**IGFBP2 (Insulin-like growth factor-binding protein 2), Homo sapiens (entries 1 to 273 of 546)**

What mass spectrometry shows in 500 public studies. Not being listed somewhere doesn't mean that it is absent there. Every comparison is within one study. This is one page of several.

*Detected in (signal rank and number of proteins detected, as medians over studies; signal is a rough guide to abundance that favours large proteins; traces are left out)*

  amniotic fluid — #110 of 1700 (2 studies, 75 to 140)
  breast milk — #84 of 460 (1 study)
  intermediate monocytes — #280 of 4100 (1 study)
  cerebrospinal fluid — #140 of 680 (32 studies, middle half 94 to 150)
  dentin — #60 of 120 (1 study)
  bronchoalveolar lavage fluid — #210 of 1400 (2 studies, 110 to 310)
  pancreatic β-like cell spheroids — #310 of 2400 (1 study)
  3D intestinal model — #210 of 1100 (1 study)
  semen — #250 of 1300 (2 studies, 220 to 270)
  surgical drain fluid — #300 of 1700 (1 study)
  seminal plasma — #210 of 780 (1 study)
  aqueous humor — #220 of 780 (5 studies, 85 to 270)
  bronchoalveolar lavage fluid (Homo sapiens with Severe acute respiratory syndrome coronavirus 2) — #230 of 720 (1 study)
  vitreous humor — #210 of 600 (4 studies, 160 to 380)
  germinal vesicle oocytes — #670 of 6000 (1 study)
  follicular fluid — #270 of 980 (1 study)
  NCI-H2030 cells — #780 of 7900 (1 study)
  oocytes — #420 of 1900 (1 study)
  blood serum — #210 of 460 (5 studies, 51 to 380)
  3D intestinal model (Homo sapiens with Entamoeba histolytica) — #350 of 1200 (1 study)
  PeTa cells — #610 of 3700 (1 study)
  urine — #350 of 1100 (11 studies, middle half 240 to 470)
  sputum — #410 of 1400 (4 studies, 220 to 880)
  CD4+CCR6+ T cells — #800 of 5000 (1 study)
  blood plasma (Homo sapiens with Severe acute respiratory syndrome coronavirus 2) — #190 of 290 (1 study)
  drain fluid — #440 of 1500 (1 study)
  blood plasma — #270 of 530 (18 studies, middle half 240 to 360)
  cortex-derived Silk-Ovarioids — #310 of 580 (1 study)
  iPSC-derived midbrain dopaminergic neurons — #1100 of 6800 (2 studies, 580 to 1600)
  gingival fibroblasts (Homo sapiens with Human alphaherpesvirus 1) — #1000 of 5200 (1 study)
  stem cell-derived islets — #970 of 4700 (1 study)
  pancreatic islets — #1100 of 5200 (2 studies, 760 to 1400)
  iPSC-derived dopaminergic neurons — #1400 of 8800 (1 study)
  medulla-derived Silk-Ovarioids — #360 of 580 (1 study)
  WI-38 cells — #760 of 2500 (1 study)
  colon goblet cells — #1300 of 6800 (1 study)
  22Rv1 cells — #1200 of 6000 (5 studies, 1100 to 3400)
  jejunal enteroids — #1300 of 6700 (1 study)
  left ventricle myocardium — #880 of 2800 (1 study)
  uterine fluid — #860 of 2400 (1 study)
  NB4 cells — #1400 of 6000 (1 study)
  intestinal organoids — #620 of 1200 (2 studies, 470 to 770)
  telencephalic organoids — #1400 of 5900 (1 study)
  lentoid bodies — #1800 of 8700 (1 study)
  COR-L24 cells — #1800 of 8500 (1 study)
  A549-ACE2 cells (Homo sapiens with Severe acute respiratory syndrome coronavirus 2) — #1600 of 5700 (1 study)
  WaGa cells (Homo sapiens with Merkel cell polyomavirus) — #1300 of 4200 (1 study)
  endometrium — #1300 of 4000 (1 study)
  LNCaP AI cells — #1700 of 6700 (1 study)
  colorectal adenoma — #1500 of 5200 (2 studies, 1300 to 1700)
  ReN-derived astrocytes — #1000 of 2300 (1 study)
  DKFZ-BT66 cells — #1600 of 5700 (1 study)
  Merkel cell carcinoma xenograft tumor (Homo sapiens with Mus musculus) — #2200 of 11000 (1 study)
  pancreas — #1400 of 4500 (5 studies, 960 to 3700)
  hepatocyte spheroids — #1300 of 3400 (2 studies, 1000 to 1500)
  MUTZ-3 cells — #1400 of 4200 (1 study)
  peripheral blood AML blasts — #1600 of 5500 (1 study)
  aortic smooth muscle cells — #1600 of 5300 (1 study)
  colon organoids — #2000 of 7500 (1 study)
  carotid artery — #1100 of 2200 (1 study)
  femoral artery — #1400 of 3600 (1 study)
  iPSC-derived astrocytes (Homo sapiens with JC polyomavirus) — #2000 of 7600 (1 study)
  nasal secretions — #870 of 1400 (1 study)
  glioblastoma primary cells — #1300 of 3200 (1 study)
  SU-DIPGXIII cells — #1200 of 2600 (1 study)
  neural progenitor cells — #1900 of 6500 (4 studies, 1200 to 3000)
  iPS cells — #1500 of 3800 (4 studies, 880 to 6400)
  carotid atherosclerotic plaque — #1600 of 4400 (1 study)
  iPSC-derived midbrain progenitor cells — #2000 of 6700 (1 study)
  colon mucosa — #1600 of 4200 (3 studies, 1500 to 1800)
  induced pluripotent stem cells — #2100 of 7700 (15 studies, middle half 1600 to 3200)
  choroid plexus organoids — #1900 of 6300 (1 study)
  ovarian tumor — #2100 of 7300 (3 studies, 1600 to 2500)
  valve interstitial cells — #2100 of 7600 (1 study)
  diffuse intrinsic pontine glioma cells — #1400 of 3300 (1 study)
  meninges — #1400 of 3100 (1 study)
  liver spheroids — #1900 of 5900 (1 study)
  H9 embryonic stem cells — #1700 of 4600 (1 study)
  astrocytes (Homo sapiens with Severe acute respiratory syndrome coronavirus 2) — #1900 of 5600 (1 study)
  Ishikawa cells — #1600 of 3900 (1 study)
  neuroepithelial stem cells — #1400 of 3200 (1 study)
  astrocytes (Homo sapiens with Human immunodeficiency virus 1 with Severe acute respiratory syndrome coronavirus 2) — #1900 of 5600 (1 study)
  SKM-1 cells — #2000 of 6000 (1 study)
  lung — #2600 of 9800 (2 studies, 2200 to 2900)
  frontal lobe — #1400 of 3000 (1 study)
  BE(2)-C cells — #1900 of 5400 (2 studies, 1700 to 2200)
  exocrine pancreas parenchyma — #2000 of 5900 (1 study)
  teratoma — #1600 of 3400 (1 study)
  peripheral blood leukemia cells — #2000 of 5600 (3 studies, 1900 to 2900)
  2-cell embryo — #2100 of 6100 (1 study)
  OE19 cells — #1600 of 3200 (1 study)
  brainstem organoids — #1500 of 3000 (1 study)
  pancreatic neuroendocrine neoplasm — #2300 of 7000 (1 study)
  iPSC-derived cardiomyocytes — #2600 of 8500 (2 studies, 1300 to 3900)
  P12-ICHIKAWA cells — #1600 of 3300 (1 study)
  intestinal organoid monolayers (Homo sapiens with microbial community) — #2300 of 6300 (1 study)
  MCF7-TR cells — #1600 of 3100 (1 study)
  foreskin fibroblasts — #2700 of 9000 (1 study)
  esophagus — #2200 of 6000 (1 study)
  KCNR cells — #2700 of 8700 (1 study)
  embryonic stem cells — #2400 of 7100 (6 studies, 1500 to 3200)
  brain organoids (Homo sapiens with Oropouche virus) — #2100 of 5200 (1 study)
  exocrine pancreas — #2200 of 5800 (2 studies, 1900 to 2500)
  SH-SY5Y cells — #2400 of 6800 (10 studies, middle half 2100 to 3400)
  N/TERT-1 keratinocytes — #2400 of 6900 (1 study)
  glioblastoma cells — #2500 of 7200 (3 studies, 2100 to 4100)
  KBM-7 cells — #2600 of 7500 (1 study)
  HL-60 cells — #2300 of 5700 (1 study)
  embryoid bodies — #2500 of 7200 (1 study)
  SK-N-BE(2) cells — #2400 of 6600 (2 studies, 2000 to 2900)
  UPMM3 cells — #1700 of 3200 (1 study)
  ascending colon — #1400 of 2300 (1 study)
  U251 cells — #2300 of 5400 (3 studies, 1300 to 2300)
  UPMM2 cells — #1700 of 3000 (1 study)
  cerebral organoids — #2500 of 6500 (6 studies, 1500 to 4300)
  double-positive cells — #2300 of 5800 (1 study)
  tear fluid — #1800 of 3200 (2 studies, 1400 to 2200)
  KG-1 cells — #2400 of 6000 (1 study)
  NT2-D1 cells — #2200 of 4800 (1 study)
  neural stem cells — #2900 of 8400 (2 studies, 2200 to 3600)
  ME-1 cells — #2400 of 5800 (1 study)
  OVCAR-3 cells — #2700 of 7300 (1 study)
  neurons — #2400 of 5800 (1 study)
  cortical organoids — #2300 of 4900 (3 studies, 2200 to 2700)
  sperm — #1900 of 3500 (2 studies, 1200 to 2600)
  NCI-H660 cells — #3200 of 9500 (1 study)
  pancreatic tumor — #3000 of 8200 (2 studies, 2800 to 3100)
  HUVEC — #3000 of 8500 (1 study)
  meibomian gland carcinoma cells — #2000 of 3800 (1 study)
  astrocytes — #2300 of 4800 (2 studies, 2100 to 2600)
  cardiac endothelial cells — #3100 of 8400 (1 study)
  urothelial cells (Homo sapiens with BK polyomavirus) — #2900 of 7500 (1 study)
  nasal epithelium ALI culture — #2200 of 4300 (1 study)
  TT cells — #3100 of 8100 (1 study)
  SK-N-BE(2)-C cells — #2300 of 4700 (1 study)
  tumor — #2700 of 6200 (1 study)
  MKL-1 cells (Homo sapiens with Merkel cell polyomavirus) — #2200 of 3900 (1 study)
  bone marrow mesenchymal stromal cells — #2700 of 5800 (1 study)
  iPSC-derived cardiomyocyte differentiation culture — #2300 of 4400 (1 study)
  kidney endothelial cells — #3300 of 8500 (1 study)
  OMM2.3 cells — #2000 of 3300 (1 study)
  A2780 cells — #3100 of 7300 (1 study)
  prostate tumor orthograft (Homo sapiens with Mus musculus) — #1900 of 2700 (1 study)
  colon — #2400 of 4400 (6 studies, 900 to 3000)
  jejunal mucosa — #2900 of 6400 (1 study)
  H460 cells — #2000 of 3000 (1 study)
  HEL cells — #2700 of 5500 (1 study)
  OVSAHO cells — #2600 of 5000 (1 study)
  primary hepatocytes — #2700 of 5400 (2 studies, 2100 to 3300)
  LOUCY cells — #2200 of 3600 (1 study)
  motor cortex — #2100 of 3000 (1 study)
  Kasumi-1 cells — #2900 of 5900 (1 study)
  SK-N-BE(2) cells (Homo sapiens with Human alphaherpesvirus 3) — #2800 of 5600 (1 study)
  pluripotent stem cells — #2800 of 5600 (1 study)
  aortic valve — #2300 of 3800 (1 study)
  ovarian carcinoma — #2500 of 4400 (1 study)
  KURAMOCHI cells — #2700 of 5100 (1 study)
  induced neurons — #3500 of 8000 (2 studies, 2300 to 4600)
  HAP1 cells — #3300 of 7100 (8 studies, middle half 3000 to 4300)
  U-937 cells — #2800 of 5100 (2 studies, 2500 to 3100)
  iPSC-derived neural cells — #3600 of 8300 (1 study)
  VCaP cells — #3100 of 6300 (2 studies, 1800 to 4500)
  MOLT-4 cells — #3000 of 5600 (2 studies, 2600 to 3300)
  NIH:OVCAR-3 cells — #2800 of 4900 (1 study)
  MCF-7 cells — #3500 of 7800 (6 studies, 540 to 5400)
  blood outgrowth endothelial cells — #3700 of 8300 (1 study)
  CCRF-CEM cells — #2500 of 3600 (1 study)
  THP-1 cells — #3300 of 6600 (2 studies, 2800 to 3900)
  left atrium — #3000 of 5300 (1 study)
  right atrial appendage — #2600 of 3900 (1 study)
  heart — #2700 of 4200 (1 study)
  patient-derived glioblastoma cells — #2700 of 4100 (1 study)
  prostate cancer cells — #4100 of 9600 (1 study)
  OVCAR-8 cells — #3400 of 6600 (1 study)
  mesenchymal stem cells — #3700 of 7500 (1 study)
  Jurkat cells — #3400 of 6500 (10 studies, middle half 2600 to 3700)
  NT2 cells — #3300 of 6100 (2 studies, 1300 to 5300)
  THP-1 cells (Homo sapiens with Semliki Forest virus) — #3000 of 4900 (1 study)
  breast tumor — #2900 of 4700 (2 studies, 2800 to 3100)
  iPSC-derived myoblasts — #3200 of 5700 (1 study)
  induced hepatocytes — #3300 of 5900 (1 study)
  LS180 cells — #4500 of 11000 (1 study)
  HCT116 cells — #3600 of 6800 (8 studies, middle half 3000 to 4200)
  mammary xenograft tumor (Homo sapiens with Mus musculus) — #4000 of 8100 (1 study)
  BT-20 cells — #4000 of 8100 (1 study)
  enteroids — #3600 of 6300 (1 study)
  GSC456 glioblastoma stem cells — #3700 of 7000 (1 study)
  KM12 cells — #3700 of 6700 (1 study)
  HFFF2 cells — #3700 of 6700 (1 study)
  LNCaP cells — #3600 of 6300 (5 studies, 1200 to 5200)
  MCF7 and T47D cells — #3900 of 7400 (1 study)
  iPSC-derived astrocytes — #3300 of 5200 (1 study)
  T47D cells — #3800 of 6900 (1 study)
  intestinal epithelial cell monolayers — #3500 of 5500 (1 study)
  dermal fibroblasts — #3500 of 5700 (1 study)
  MV4-11 cells — #3600 of 5900 (2 studies, 2300 to 4900)
  liver endothelial cells — #4300 of 8400 (1 study)
  right atrium — #3400 of 5300 (1 study)
  MelJuSo cells — #3900 of 6700 (1 study)
  pancreatic stroma — #3500 of 5300 (1 study)
  AML blasts — #3600 of 5800 (2 studies, 3000 to 4200)
  transplanted colon organoids — #3300 of 4700 (1 study)
  kidney tubules — #3400 of 5000 (1 study)
  Huh7 cells — #4400 of 8200 (3 studies, 1100 to 6800)
  PLB-985 cells — #3700 of 5900 (1 study)
  peripheral blood mononuclear cells — #3700 of 5900 (1 study)
  thoracic aorta — #4000 of 6800 (1 study)
  IGROV1 cells — #3500 of 5200 (1 study)
  NB1 cells — #4500 of 8300 (2 studies, 3200 to 5800)
  MRC-5 cells — #3800 of 5900 (1 study)
  THP-1 macrophages — #3700 of 5600 (1 study)
  KYSE-270 cells — #4500 of 8300 (1 study)
  lung endothelial cells — #4600 of 8500 (1 study)
  granulosa cells — #3800 of 5700 (1 study)
  MRC-5 cells (Homo sapiens with Simian adenovirus Y25 with Severe acute respiratory syndrome coronavirus 2) — #3800 of 5900 (1 study)
  HFFF2 cells (Homo sapiens with Human betaherpesvirus 5) — #4100 of 6800 (1 study)
  HT-29 cells — #4300 of 7500 (3 studies, 4300 to 5200)
  aortic endothelial cells — #4700 of 8600 (1 study)
  colon cancer cells — #4000 of 6100 (1 study)
  brain endothelial cells — #4700 of 8500 (1 study)
  stem cell-derived cerebral organoids — #3800 of 5600 (1 study)
  trophectoderm-like cells — #4800 of 8600 (1 study)
  liver sinusoidal endothelial cells — #4300 of 6800 (1 study)
  differentiated neural progenitor cells — #4000 of 5900 (1 study)
  umbilical vein endothelial cells — #4200 of 6500 (1 study)
  head and neck squamous cell carcinoma tumor — #5000 of 9200 (1 study)
  SD-1 cells — #3900 of 5700 (1 study)
  RS4;11 cells — #4000 of 5800 (1 study)
  iPSC-derived neurons — #4500 of 7400 (2 studies, 3900 to 5100)
  SW620 cells — #4500 of 7200 (1 study)
  kidney tubulointerstitium — #4400 of 6800 (1 study)
  jejunal enterocytes — #4200 of 6200 (1 study)
  colorectal tumor — #5300 of 10000 (1 study)
  iPSC-derived endothelial cells — #4400 of 6700 (1 study)
  colorectal cancer organoids — #4400 of 6400 (1 study)
  PANC-1 cells — #5100 of 8600 (1 study)
  cancer cell lines — #4700 of 7300 (1 study)
  hESC-derived organoids — #4700 of 7200 (1 study)
  MD55A3 cells — #5000 of 7700 (1 study)
  placenta barrier model — #4800 of 7000 (1 study)
  fibroblasts (Homo sapiens with Human betaherpesvirus 5) — #4700 of 6900 (1 study)
  MAST109 cells — #5300 of 8700 (1 study)
  Mast97 cells — #5400 of 8700 (1 study)
  Calu-3 cells — #4900 of 7400 (1 study)
  breast — #4900 of 7300 (1 study)
  SU.86.86 cells — #5200 of 7900 (1 study)
  gastric cancer cell lines — #5100 of 7500 (1 study)
  Ewing sarcoma cells — #5100 of 7300 (1 study)
  iPSC-derived neuronal cells — #5300 of 7600 (1 study)
  MDA-MB-468 cells — #6600 of 11000 (1 study)
  SK-MEL-28 cells — #6900 of 11000 (1 study)

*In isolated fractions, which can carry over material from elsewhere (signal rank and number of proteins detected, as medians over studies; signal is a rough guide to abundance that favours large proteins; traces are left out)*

  Man-13 embryonic stem cells, culture medium — #1 of 2300 (1 study)
  colorectal cancer organoids, culture medium — #3 of 3700 (1 study)
  induced pluripotent stem cells, culture medium — #2 of 1600 (1 study)
  NB-19 cells, culture medium — #2 of 750 (1 study)
  Kelly cells, culture medium — #2 of 690 (1 study)
  iPSC-derived astrocytes, culture medium — #7 of 3100 (1 study)
  iPSC-derived cardiomyocytes, culture medium — #14 of 1500 (1 study)
  BxPC-3 cells, culture medium — #24 of 2600 (1 study)
  HCC4018 cells, culture medium — #22 of 1500 (1 study)
  NCI-H2081 cells, culture medium — #23 of 1400 (1 study)
  brain microvascular endothelial cells, extracellular vesicles — #31 of 2200 (2 studies)
  HCT116 cells, culture medium — #36 of 2400 (2 studies, 17 to 54)
  HepaRG cells, culture medium — #19 of 260 (1 study)
  HEK293 cells, culture medium — #62 of 1900 (2 studies, 13 to 110)
  3D airway model, culture medium — #10 of 48 (1 study)
  neuroblastoma tumoroids, culture medium — #58 of 1200 (1 study)
  T-47D cells, extracellular vesicles — #49 of 690 (1 study)
  pancreatic cells, culture medium — #36 of 370 (1 study)
  SW480 cells, culture medium — #130 of 3700 (2 studies, 62 to 190)
  U251 cells, culture medium — #30 of 200 (1 study)
  breast cancer cell lines, culture medium — #82 of 1500 (1 study)
  tumoroids, culture medium — #64 of 760 (1 study)